Title: Homo sapiens Anillin (ANLN) (entries 1 to 250 of 1000)

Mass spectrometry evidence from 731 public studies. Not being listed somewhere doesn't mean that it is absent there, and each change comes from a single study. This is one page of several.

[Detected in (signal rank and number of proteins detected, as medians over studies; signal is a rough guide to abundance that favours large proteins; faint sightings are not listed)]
- SNU-C5 cells  #140 of 8000 (1 study)
- SNU-C5 cells (Homo sapiens with Escherichia coli)  #160 of 9100 (1 study)
- AC16 cells (Homo sapiens with Severe acute respiratory syndrome coronavirus 2)  #120 of 4400 (1 study)
- HLE-B3 cells  #170 of 4600 (1 study)
- 1BR3-hTERT cells  #220 of 7400 (1 study)
- ovarian clear cell carcinoma cells  #250 of 6100 (1 study)
- LM2 cells  #300 of 7400 (1 study)
- SNU-423 cells  #390 of 6600 (1 study)
- embryoid bodies  #410 of 7200 (1 study)
- HaCaT cells (Homo sapiens with Human alphaherpesvirus 1)  #370 of 5800 (1 study)
- fibroblasts (Homo sapiens with Murine respirovirus)  #450 of 7300 (1 study)
- brainstem  #330 of 4000 (1 study)
- CHME3 cells  #350 of 3800 (1 study)
- foreskin fibroblasts  #490 of 7200 (1 study)
- SU.86.86 cells  #510 of 7900 (1 study)
- NCI-H1568 cells  #490 of 7200 (1 study)
- MDA-MB-231-LM2 cells  #430 of 5600 (1 study)
- TIG-3 cells  #480 of 6700 (1 study)
- HFFF-TERT fibroblasts (Homo sapiens with Vaccinia virus)  #500 of 6900 (2 studies, 370 to 630)
- Hep3B2.1-7 cells  #520 of 6600 (1 study)
- SW1990 cells  #560 of 7000 (1 study)
- SCC13 cells  #460 of 4400 (1 study)
- HCCLM3 cells  #560 of 5800 (1 study)
- 1321N1 cells  #780 of 11000 (1 study)
- K029A cells  #620 of 6600 (1 study)
- BT-20 cells  #700 of 8100 (1 study)
- white matter  #370 of 2000 (6 studies, 330 to 890)
- fibroblasts  #710 of 7300 (3 studies, 450 to 1100)
- HFFF-TERT fibroblasts  #690 of 6900 (2 studies, 550 to 840)
- OECM-1 cells  #750 of 6700 (1 study)
- osteosarcoma cells  #790 of 7100 (1 study)
- KM12L4a cells  #700 of 5600 (1 study)
- fibroblasts (Homo sapiens with Human betaherpesvirus 5)  #780 of 6900 (1 study)
- tumor pericytes  #710 of 5600 (1 study)
- renal proximal tubular epithelial cells (Homo sapiens with BK polyomavirus)  #830 of 7500 (1 study)
- cardiac organoids  #800 of 6600 (1 study)
- giant cell tumor of bone cells  #840 of 7000 (1 study)
- sensorimotor cortex  #570 of 3200 (1 study)
- Panc-1 cells  #800 of 5900 (7 studies, 360 to 1500)
- MD55A3 cells  #920 of 7700 (1 study)
- HUVEC-CS cells  #820 of 5900 (1 study)
- entorhinal cortex  #740 of 4800 (1 study)
- WM-266-4 cells  #540 of 2500 (1 study)
- OCI-Ly1 cells  #970 of 7900 (1 study)
- KM12 cells  #820 of 5500 (2 studies, 530 to 1100)
- BT-549 cells  #860 of 5900 (4 studies, 670 to 1000)
- cancer cell lines  #950 of 6900 (2 studies, 790 to 1100)
- luminal progenitor cells  #880 of 5800 (1 study)
- premotor cortex  #700 of 3700 (1 study)
- Panc 10.05 cells  #870 of 5500 (1 study)
- KBM-7 cells  #1000 of 7500 (1 study)
- PNT1A cells  #870 of 5300 (1 study)
- BJ-5ta cells  #960 of 6400 (1 study)
- SCaBER cells  #910 of 5400 (1 study)
- urothelial cells (Homo sapiens with BK polyomavirus)  #1100 of 7500 (1 study)
- bladder cancer cell lines  #870 of 4900 (1 study)
- A549-hACE2 cells (Homo sapiens with Severe acute respiratory syndrome coronavirus 2)  #1000 of 6700 (1 study)
- low-grade serous ovarian cancer cells  #740 of 3400 (1 study)
- A-498 cells  #940 of 5300 (2 studies, 850 to 1000)
- NCI-H1650 cells  #750 of 3300 (1 study)
- HFE145 cells  #640 of 2400 (1 study)
- NCI-H23 cells  #970 of 5400 (2 studies, 540 to 1400)
- podocytes  #710 of 2900 (1 study)
- A549 cells (Homo sapiens with Simian adenovirus Y25 with Severe acute respiratory syndrome coronavirus 2)  #1100 of 6400 (1 study)
- renal proximal tubular epithelial cells  #1200 of 7500 (1 study)
- ACHN cells  #780 of 3400 (1 study)
- substantia nigra  #930 of 4800 (3 studies, 510 to 1700)
- CA1 region of hippocampus  #990 of 5300 (1 study)
- HaCaT cells  #1000 of 5800 (5 studies, 340 to 3300)
- urothelial tumoroids  #850 of 3800 (1 study)
- perirhinal cortex  #970 of 4900 (1 study)
- AC16 cells  #1100 of 6500 (2 studies, 930 to 1300)
- mammary epithelial and breast cancer cell lines  #920 of 4300 (1 study)
- MDA-MB-468 cells  #1100 of 5600 (5 studies, 590 to 2200)
- urothelial cells  #1200 of 7500 (1 study)
- MIA PaCa-2 cells  #1100 of 5600 (10 studies, middle half 870 to 1800)
- HK-2 cells (Homo sapiens with Severe acute respiratory syndrome coronavirus 2)  #940 of 4300 (1 study)
- RC-K8 cells  #1300 of 7800 (1 study)
- A1847 cells  #950 of 4400 (1 study)
- Calu-3 cells (Homo sapiens with Severe acute respiratory syndrome coronavirus 2)  #1200 of 7400 (4 studies, 600 to 3100)
- U1 cells (Homo sapiens with Human immunodeficiency virus 1)  #1200 of 6400 (1 study)
- MDA-MB-231 cells  #980 of 4500 (35 studies, middle half 760 to 1400)
- T47D cells  #1100 of 5600 (5 studies, 780 to 2400)
- A549-hACE2 cells  #1200 of 6700 (1 study)
- BeWo b30 cells  #930 of 4000 (1 study)
- U2OS cells  #1100 of 5200 (18 studies, middle half 620 to 1600)
- hippocampus  #950 of 4100 (4 studies, 620 to 1200)
- WPMY-1 cells  #820 of 3100 (1 study)
- Hs 578T cells  #1100 of 5600 (2 studies, 360 to 1900)
- Huh7 cells (Homo sapiens with SARS coronavirus)  #1300 of 6500 (1 study)
- LX-2 cells  #1400 of 7300 (2 studies, 920 to 1800)
- medulla oblongata  #860 of 2900 (1 study)
- urothelial tumor cells  #970 of 3700 (1 study)
- KM12SM cells  #1300 of 6700 (1 study)
- SaOS-2 cells  #1400 of 7000 (1 study)
- ERα-CALUX cells  #1100 of 4700 (1 study)
- cultured breast cell line  #1400 of 6900 (1 study)
- RPTEC/TERT1 cells  #960 of 3300 (2 studies, 610 to 1300)
- middle temporal gyrus  #950 of 3200 (1 study)
- H9 embryonic stem cells  #1100 of 4600 (1 study)
- olfactory bulb  #970 of 3300 (1 study)
- cerebral cortex  #1300 of 5500 (4 studies, 610 to 1400)
- AsPC-1 cells  #1200 of 5300 (2 studies, 890 to 1600)
- UM-UC-3 cells  #1100 of 4100 (2 studies, 690 to 1500)
- synovial fibroblasts  #790 of 2200 (1 study)
- hTERT RPE-1 cells  #1500 of 7100 (3 studies, 1200 to 1800)
- SW480 cells  #1400 of 6700 (8 studies, middle half 1100 to 1600)
- HT-1080 cells  #1400 of 6200 (4 studies, 760 to 2400)
- SK-BR-3 cells  #1300 of 5700 (2 studies, 940 to 1700)
- gastric cancer cell lines  #1500 of 7500 (1 study)
- KYSE-270 cells  #1600 of 8300 (1 study)
- Huh7 cells (Homo sapiens with Severe acute respiratory syndrome coronavirus 2)  #1400 of 5900 (2 studies, 1200 to 1600)
- Caki-2 cells  #1000 of 3300 (1 study)
- ABC-1 cells  #1000 of 3300 (1 study)
- DU145 cells  #1400 of 6200 (2 studies, 1200 to 1600)
- KM12C cells  #1500 of 6800 (1 study)
- SK-MEL-2 cells  #1500 of 6600 (1 study)
- SKOV3-IP1 cells  #1400 of 6300 (1 study)
- SK-MEL-28 cells  #1900 of 11000 (1 study)
- BxPC-3 cells  #1100 of 3400 (2 studies, 1000 to 1100)
- MelJuSo cells  #1500 of 6700 (1 study)
- prefrontal cortex  #1700 of 8500 (1 study)
- OVCAR-8 cells  #1400 of 6000 (3 studies, 300 to 3000)
- NLF cells  #1100 of 3600 (1 study)
- 786-O cells  #810 of 1900 (2 studies, 560 to 1100)
- MDA-MB-435 cells  #840 of 2000 (1 study)
- SCC61 cells  #1100 of 3300 (1 study)
- HPAC cells  #1200 of 4300 (2 studies, 900 to 1600)
- BEAS-2B cells  #1400 of 5100 (2 studies, 1300 to 1400)
- brain  #1200 of 3800 (3 studies, 560 to 1700)
- SW480 and SW620 cells  #1100 of 3700 (1 study)
- GP2d cells  #1500 of 6200 (1 study)
- MEL202 R625G-DEG cells  #1700 of 7900 (1 study)
- PANC-1 and stellate cell co-culture  #900 of 2200 (1 study)
- H226 cells  #1100 of 3100 (1 study)
- Ishikawa cells  #1400 of 5400 (2 studies, 980 to 1900)
- OMM2.5 cells  #1100 of 3400 (1 study)
- NALM-6 cells  #1800 of 8100 (1 study)
- C-28/I2 cells  #1200 of 3800 (1 study)
- MCF7 and T47D cells  #1700 of 7400 (1 study)
- A431/CCKBR cells  #1200 of 3500 (1 study)
- LN-18 cells  #950 of 2300 (1 study)
- mesenchymal stem cells  #1700 of 6900 (2 studies, 930 to 2400)
- MFM223 and MDA-MB-231 cells  #1700 of 6900 (1 study)
- NT2-D1 cells  #1400 of 4800 (1 study)
- Huh7 cells (Homo sapiens with MERS coronavirus)  #1700 of 6900 (1 study)
- ES-2 cells  #1400 of 4800 (1 study)
- DAOY cells  #1600 of 5900 (2 studies, 1400 to 1800)
- SUIT-2 cells  #1000 of 2500 (1 study)
- Ewing sarcoma cells  #1800 of 7300 (1 study)
- A549 cells (Homo sapiens with Severe acute respiratory syndrome coronavirus 2)  #1600 of 6000 (2 studies, 1600 to 1700)
- MO3.13 cells  #1200 of 3200 (1 study)
- HFFF2 cells (Homo sapiens with Human betaherpesvirus 5)  #1800 of 6800 (1 study)
- hCMEC/D3 cells  #1600 of 5500 (2 studies)
- WM239A cells  #1800 of 7200 (1 study)
- OCI cells  #1200 of 2900 (1 study)
- NB1 cells  #2000 of 8300 (2 studies, 1100 to 2900)
- cerebellum  #1300 of 3700 (2 studies)
- NCI-H929 cells  #2000 of 8500 (1 study)
- trophectoderm stem cells  #1200 of 3000 (1 study)
- SK-N-BE(2) cells (Homo sapiens with Human alphaherpesvirus 3)  #1700 of 5600 (1 study)
- SUM159PT cells  #1700 of 5600 (5 studies, 260 to 3000)
- embryonic stem cells  #1900 of 7200 (5 studies, 870 to 2800)
- cultured cancer cells  #2000 of 8300 (1 study)
- H1975 cells  #1200 of 3000 (1 study)
- T-ALL cells  #1900 of 7500 (1 study)
- glioblastoma stem cells  #1300 of 3400 (1 study)
- RKO cells  #1600 of 5200 (7 studies, 290 to 2400)
- VM-Cub-1 cells  #1100 of 2400 (1 study)
- A673 cells  #1800 of 5900 (2 studies, 1000 to 2500)
- parietal cortex  #1400 of 3700 (1 study)
- occipital cortex  #1400 of 3800 (1 study)
- OMM2.3 cells  #1300 of 3300 (1 study)
- 293T cells (Homo sapiens with Severe acute respiratory syndrome coronavirus 2)  #2000 of 7600 (1 study)
- GSC456 glioblastoma stem cells  #1900 of 7000 (1 study)
- HFF-1 cells (Homo sapiens with Human betaherpesvirus 5)  #1700 of 5100 (1 study)
- HMC3 cells  #2100 of 8100 (2 studies, 1900 to 2300)
- 293T cells  #2100 of 7600 (1 study)
- myoblasts  #1100 of 2000 (1 study)
- SW620 cells  #1900 of 6700 (4 studies, 1400 to 3200)
- DKFZ-BT66 cells  #1800 of 5700 (1 study)
- LS1034 cells  #2100 of 7900 (1 study)
- LNCaP AI cells  #2000 of 6700 (1 study)
- A375 cells  #1900 of 6200 (7 studies, 780 to 3500)
- H1688 cells  #1100 of 2200 (1 study)
- PC-3 cells  #2000 of 6900 (7 studies, 820 to 3800)
- Calu-3 cells  #2100 of 7400 (2 studies, 1100 to 3200)
- A549 cells (Homo sapiens with Human adenovirus C serotype 5)  #1800 of 5600 (1 study)
- SUIT-2.028 cells  #1000 of 1700 (1 study)
- motor cortex  #1400 of 3000 (1 study)
- NB4 cells  #1900 of 6000 (1 study)
- HMEC-1 cells  #1400 of 3300 (1 study)
- epithelial cells  #1300 of 2900 (1 study)
- OE33 cells  #1700 of 4600 (2 studies, 1000 to 2400)
- HPNE cells  #1800 of 4900 (1 study)
- breast  #1900 of 5900 (1 study)
- RERF-LC-KJ cells  #1400 of 3300 (1 study)
- DKFZ-BT40 cells  #1900 of 5600 (1 study)
- bone marrow mesenchymal stem cells  #2100 of 7100 (1 study)
- A549 cells (Homo sapiens with Influenza B virus)  #1900 of 5300 (1 study)
- HAP1 cells  #2100 of 7100 (9 studies, middle half 1900 to 3400)
- MKN45 cells  #1300 of 2400 (1 study)
- SNU-387 cells  #2000 of 6300 (2 studies, 2000 to 2100)
- HBEC3-KT cells  #1700 of 4600 (1 study)
- umbilical vein endothelial cells  #2000 of 5900 (2 studies, 600 to 3400)
- MCF-7 cells  #2200 of 7000 (14 studies, middle half 1900 to 3200)
- skeletal muscle fibers  #1500 of 3200 (1 study)
- T24 cells  #2000 of 5700 (3 studies, 740 to 3400)
- BT-474 cells  #2000 of 5800 (4 studies, 1100 to 3100)
- OV81.2 cells  #2200 of 7200 (1 study)
- breast cell lines  #1300 of 2300 (1 study)
- U-87 MG cells  #2400 of 7900 (2 studies, 2100 to 2600)
- MRC-5 cells  #1800 of 4700 (2 studies, 890 to 2700)
- induced pluripotent stem cells  #2300 of 7700 (14 studies, middle half 1600 to 3600)
- U251 cells  #2000 of 5400 (3 studies, 1700 to 2000)
- lymphoma cell lines  #2500 of 9100 (1 study)
- 22Rv1 cells  #1900 of 5100 (7 studies, 1800 to 4400)
- LS180 cells  #2800 of 11000 (1 study)
- Caki-1 cells  #1400 of 2800 (2 studies)
- BLM cells  #2400 of 7700 (1 study)
- OKF6/TERT1 cells  #1700 of 4100 (1 study)
- testis  #2100 of 5700 (1 study)
- LM3 cells  #2000 of 5300 (1 study)
- osteoblasts  #2300 of 7100 (1 study)
- naive pluripotent stem cells  #1800 of 4300 (1 study)
- low-grade serous ovarian carcinoma cell lines  #2000 of 5500 (1 study)
- glioma stem cells  #2300 of 7000 (3 studies, 1100 to 2400)
- Flp-In T-REx 293 cells  #2500 of 8300 (1 study)
- EGI-1 cells  #2100 of 5800 (1 study)
- U937 cells  #2100 of 5400 (6 studies, 1400 to 3000)
- HCT-15 cells  #2100 of 5400 (1 study)
- HPAF-II cells  #1700 of 3800 (2 studies, 1600 to 1900)
- H4 cells  #2000 of 5100 (1 study)
- MCF10A cells  #2400 of 7400 (3 studies, 1700 to 4100)
- trophectoderm-like cells  #2700 of 8600 (1 study)
- ARPE-19 cells  #2300 of 6600 (2 studies, 1500 to 3100)
- Kasumi-1 cells  #1900 of 4300 (2 studies, 1300 to 2500)
- Capan-2 cells  #2000 of 4900 (1 study)
- HCT116 cells  #2200 of 5700 (26 studies, middle half 1700 to 2500)
- A549 cells (Homo sapiens with Influenza A virus)  #2200 of 5600 (3 studies, 1700 to 2400)
- HFFF-TERT fibroblasts (Homo sapiens with Human betaherpesvirus 5)  #2400 of 7000 (2 studies, 2400 to 2500)
- colon cancer cells  #2300 of 6100 (1 study)
- glioblastoma cells  #2100 of 5000 (6 studies, 440 to 3800)
- hTERT-BJ-5ta fibroblasts  #1400 of 2300 (1 study)
- SK-N-BE(2) cells  #2400 of 6600 (2 studies, 2200 to 2500)
- Patu-T cells  #1500 of 2800 (1 study)
- PL-21 cells  #2200 of 5700 (1 study)
- frontal cortex  #1900 of 4100 (3 studies, 1600 to 2900)
- cervical squamous cell carcinoma cells  #2400 of 6300 (1 study)
- SQ20B cells  #1700 of 3200 (1 study)